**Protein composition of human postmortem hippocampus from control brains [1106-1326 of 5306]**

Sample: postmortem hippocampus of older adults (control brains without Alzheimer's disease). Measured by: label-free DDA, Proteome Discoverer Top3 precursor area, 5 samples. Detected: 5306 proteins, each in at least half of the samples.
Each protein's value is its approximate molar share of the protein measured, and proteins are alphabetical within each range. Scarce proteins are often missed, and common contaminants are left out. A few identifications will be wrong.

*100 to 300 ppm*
AASDHPPT (L-aminoadipate-semialdehyde dehydrogenase-phosphopantetheinyl transferase); ABHD10 (Palmitoyl-protein thioesterase ABHD10, mitochondrial); ABHD14B (Putative protein-lysine deacylase ABHD14B); ABI1 (Abl interactor 1); ACOT1 (Acyl-coenzyme A thioesterase 1); ACTR10 (Actin-related protein 10); AGPAT5 (1-acyl-sn-glycerol-3-phosphate acyltransferase epsilon); AHSA1 (Activator of 90 kDa heat shock protein ATPase homolog 1); AMPD3 (AMP deaminase 3); AP1M1 (AP-1 complex subunit mu-1); APEX1 (DNA repair nuclease/redox regulator APEX1); APLP1 (Amyloid beta precursor like protein 1); APOO (MICOS complex subunit MIC26); APRT (Adenine phosphoribosyltransferase); ARMC1 (Armadillo repeat-containing protein 1).
ARPC5L (Actin-related protein 2/3 complex subunit 5-like protein); ASPSCR1 (Tether containing UBX domain for GLUT4); ASS1 (Argininosuccinate synthase); BAG6 (Large proline-rich protein BAG6); BBOX1 (Gamma-butyrobetaine dioxygenase); BCAP31 (B-cell receptor-associated protein 31); BCAS1 (Breast carcinoma-amplified sequence 1); BCKDHA (2-oxoisovalerate dehydrogenase subunit alpha, mitochondrial); BCR (Breakpoint cluster region protein); BPHL (Serine hydrolase BPHL); C2CD2L (Phospholipid transfer protein C2CD2L); CACNA1E (Voltage-dependent R-type calcium channel subunit alpha-1E); CADM1 (Cell adhesion molecule 1); CAMK4 (Calcium/calmodulin-dependent protein kinase type IV); CAPN2 (Calpain-2 catalytic subunit).
CASKIN1 (Caskin-1); CAT (Catalase); CAVIN1 (Caveolae-associated protein 1); CCAR2 (Cell cycle and apoptosis regulator protein 2); CCDC124 (Coiled-coil domain-containing protein 124); CD47 (Leukocyte surface antigen CD47); CDC42 (Cell division control protein 42 homolog); CLSTN1 (Calsyntenin-1); CNPY2 (Protein canopy homolog 2); CNTN2 (Contactin-2); COASY (Bifunctional coenzyme A synthase); COL18A1 (Collagen alpha-1(XVIII) chain); COMT (Catechol O-methyltransferase); COPB2 (Coatomer subunit beta'); COPS2 (COP9 signalosome complex subunit 2).
CSE1L (Exportin-2); CTBP1 (C-terminal-binding protein 1); CTNND1 (Catenin delta-1); CYB5R1 (NADH-cytochrome b5 reductase 1); DCTN4 (Dynactin subunit 4); DDRGK1 (DDRGK domain-containing protein 1); DDX17 (Probable ATP-dependent RNA helicase DDX17); DLGAP3 (Disks large-associated protein 3); DNAJA1 (DnaJ homolog subfamily A member 1); DNAJA2 (DnaJ homolog subfamily A member 2); DNAJA3 (DnaJ homolog subfamily A member 3, mitochondrial); DNAJB2 (DnaJ homolog subfamily B member 2); DOCK3 (Dedicator of cytokinesis protein 3); DYNC1LI2 (Cytoplasmic dynein 1 light intermediate chain 2); EIF3B (Eukaryotic translation initiation factor 3 subunit B).
EIF4A2 (Eukaryotic initiation factor 4A-II); EIF4G2 (Eukaryotic translation initiation factor 4 gamma 2); ELMO2 (Engulfment and cell motility protein 2); ENDOD1 (Endonuclease domain-containing 1 protein); EPDR1 (Mammalian ependymin-related protein 1); EPRS1 (Bifunctional glutamate/proline--tRNA ligase); ESYT2 (Extended synaptotagmin-2); EXOC4 (Exocyst complex component 4); FBXO41 (F-box only protein 41); FDXR (NADPH:adrenodoxin oxidoreductase, mitochondrial); FGG (Fibrinogen gamma chain); FKBP4 (Peptidyl-prolyl cis-trans isomerase FKBP4); FLNC (Filamin-C); GART (Trifunctional purine biosynthetic protein adenosine-3); GAS7 (Growth arrest-specific protein 7).
GNAS (Guanine nucleotide-binding protein G(s) subunit alpha isoforms XLas); GNB4 (Guanine nucleotide-binding protein subunit beta-4); GPD1L (Glycerol-3-phosphate dehydrogenase 1-like protein); GPM6B (Neuronal membrane glycoprotein M6-b); GSK3A (Glycogen synthase kinase-3 alpha); GSTP1 (Glutathione S-transferase P); GUK1 (Guanylate kinase); HARS1 (Histidine--tRNA ligase, cytoplasmic); HDAC6 (Protein deacetylase HDAC6); HDHD2 (Haloacid dehalogenase-like hydrolase domain-containing protein 2); HDHD3 (Haloacid dehalogenase-like hydrolase domain-containing protein 3); HDLBP (Vigilin); HEBP1 (Heme-binding protein 1); HIP1 (Huntingtin-interacting protein 1); HMOX2 (Heme oxygenase 2).
HNRNPH2 (Heterogeneous nuclear ribonucleoprotein H2); HSD17B12 (Very-long-chain 3-oxoacyl-CoA reductase); IGHA1 (Immunoglobulin heavy constant alpha 1); IPO9 (Importin-9); KGD4 (Alpha-ketoglutarate dehydrogenase component 4); KIF5B (Kinesin-1 heavy chain); KIT (Mast/stem cell growth factor receptor Kit); KPNA3 (Importin subunit alpha-4); LGALSL (Galectin-related protein); LHPP (Phospholysine phosphohistidine inorganic pyrophosphate phosphatase); LIN7C (Protein lin-7 homolog C); LINGO1 (Leucine-rich repeat and immunoglobulin-like domain-containing nogo receptor-interacting protein 1); LIPE (Hormone-sensitive lipase); LRRC7 (Leucine-rich repeat-containing protein 7); MACROD1 (ADP-ribose glycohydrolase MACROD1).
MAPK8IP3 (C-Jun-amino-terminal kinase-interacting protein 3); MAT2B (Methionine adenosyltransferase 2 subunit beta); MECR (Enoyl-[acyl-carrier-protein] reductase, mitochondrial); MRPS14 (Small ribosomal subunit protein uS14m); MT-ND5 (NADH-ubiquinone oxidoreductase chain 5); MTRES1 (Mitochondrial transcription rescue factor 1); MVB12B (Multivesicular body subunit 12B); MYH11 (Myosin-11); MYL12A (Myosin regulatory light chain 12A); NAGK (N-acetyl-D-glucosamine kinase); NCL (Nucleolin); NDUFA8 (NADH dehydrogenase [ubiquinone] 1 alpha subcomplex subunit 8); NDUFB6 (NADH dehydrogenase [ubiquinone] 1 beta subcomplex subunit 6); NEBL (Nebulette); NECTIN1 (Nectin-1).
NF1 (Neurofibromin); NIPSNAP3A (Protein NipSnap homolog 3A); NPLOC4 (Nuclear protein localization protein 4 homolog); NRXN1 (Neurexin-1); NUCB1 (Nucleobindin-1); OCRL (Inositol polyphosphate 5-phosphatase OCRL); OPTN (Optineurin); PABPC1 (Polyadenylate-binding protein 1); PCCB (Propionyl-CoA carboxylase beta chain, mitochondrial); PDAP1 (28 kDa heat- and acid-stable phosphoprotein); PGAM2 (Phosphoglycerate mutase 2); PGD (6-phosphogluconate dehydrogenase, decarboxylating); PGM2 (Phosphopentomutase); PGM3 (Phosphoacetylglucosamine mutase); PGP (Glycerol-3-phosphate phosphatase).
PIP5K1C (Phosphatidylinositol 4-phosphate 5-kinase type-1 gamma); PITRM1 (Presequence protease, mitochondrial); PLCL1 (Inactive phospholipase C-like protein 1); PLD3 (5'-3' exonuclease PLD3); PLXNA4 (Plexin-A4); PLXNB1 (Plexin-B1); PMPCA (Mitochondrial-processing peptidase subunit alpha); PNP (Purine nucleoside phosphorylase); PNPLA6 (Patatin-like phospholipase domain-containing protein 6); PPM1A (Protein phosphatase 1A); PPP1R14A (Protein phosphatase 1 regulatory subunit 14A); PPP1R1B (Protein phosphatase 1 regulatory subunit 1B); PRKACA (cAMP-dependent protein kinase catalytic subunit alpha); PRKCB (Protein kinase C beta type); PRKRA (Interferon-inducible double-stranded RNA-dependent protein kinase activator A).
PRPSAP2 (Phosphoribosyl pyrophosphate synthase-associated protein 2); PSD (PH and SEC7 domain-containing protein 1); PSMA7 (Proteasome subunit alpha type-7); PSMB5 (Proteasome subunit beta type-5); PSMB6 (Proteasome subunit beta type-6); PSMC3 (26S proteasome regulatory subunit 6A); PSMD1 (26S proteasome non-ATPase regulatory subunit 1); PSMD7 (26S proteasome non-ATPase regulatory subunit 7); PSPC1 (Paraspeckle component 1); PTK2 (Focal adhesion kinase 1); PTPRS (Receptor-type tyrosine-protein phosphatase S); RABEP1 (Rab GTPase-binding effector protein 1); RELCH (RAB11-binding protein RELCH); RGS7 (Regulator of G-protein signaling 7); RPL23 (Large ribosomal subunit protein uL14).
RPL24 (Large ribosomal subunit protein eL24); RPL31 (Large ribosomal subunit protein eL31); RPL37 (Large ribosomal subunit protein eL37); RPS11 (Small ribosomal subunit protein uS17); RPS19 (Small ribosomal subunit protein eS19); RPS7 (Small ribosomal subunit protein eS7); RTCB (RNA-splicing ligase RtcB homolog); RTN4 (Reticulon-4); RTRAF (RNA transcription, translation and transport factor protein); SARS2 (Serine--tRNA ligase, mitochondrial); SCARB2 (Lysosome membrane protein 2); SCN2B (Sodium channel regulatory subunit beta-2); SGSM1 (Small G protein signaling modulator 1); SH3GLB1 (Endophilin-B1); SH3PXD2B (SH3 and PX domain-containing protein 2B).
SHISA7 (Protein shisa-7); SIPA1L1 (Signal-induced proliferation-associated 1-like protein 1); SLC12A2 (Solute carrier family 12 member 2); SLC22A17 (Solute carrier family 22 member 17); SLC2A1 (Solute carrier family 2, facilitated glucose transporter member 1); SLC30A9 (Proton-coupled zinc antiporter SLC30A9, mitochondrial); SLC4A10 (Sodium-driven chloride bicarbonate exchanger); SMAP (Small acidic protein); SMAP1 (Stromal membrane-associated protein 1); SNPH (Syntaphilin); SNRNP200 (U5 small nuclear ribonucleoprotein 200 kDa helicase); SNX27 (Sorting nexin-27); SRGAP2 (SLIT-ROBO Rho GTPase-activating protein 2); SRSF2 (Serine/arginine-rich splicing factor 2); STARD3NL (STARD3 N-terminal-like protein).
STX12 (Syntaxin-12); SUB1 (Activated RNA polymerase II transcriptional coactivator p15); SUCLG1 (Succinate--CoA ligase [ADP/GDP-forming] subunit alpha, mitochondrial); SULT4A1 (Sulfotransferase 4A1); SYN3 (Synapsin-3); SYNGAP1 (Ras/Rap GTPase-activating protein SynGAP); SYT5 (Synaptotagmin-5); SYTL4 (Synaptotagmin-like protein 4); TANC2 (Protein TANC2); TARS1 (Threonine--tRNA ligase 1, cytoplasmic); TCEA1 (Transcription elongation factor A protein 1); TGM2 (Protein-glutamine gamma-glutamyltransferase 2); TMEM126A (Transmembrane protein 126A); TMT1A (Thiol S-methyltransferase TMT1A); TPD52L2 (Tumor protein D54).
TPR (Nucleoprotein TPR); TRIM3 (Tripartite motif-containing protein 3); UBA2 (SUMO-activating enzyme subunit 2); UNC13A (Protein unc-13 homolog A); UQCRQ (Cytochrome b-c1 complex subunit 8); USP15 (Ubiquitin carboxyl-terminal hydrolase 15); USP7 (Ubiquitin carboxyl-terminal hydrolase 7); VPS13C (Intermembrane lipid transfer protein VPS13C); VPS4A (Vacuolar protein sorting-associated protein 4A); WARS1 (Tryptophan--tRNA ligase, cytoplasmic); WASL (Actin nucleation-promoting factor WASL).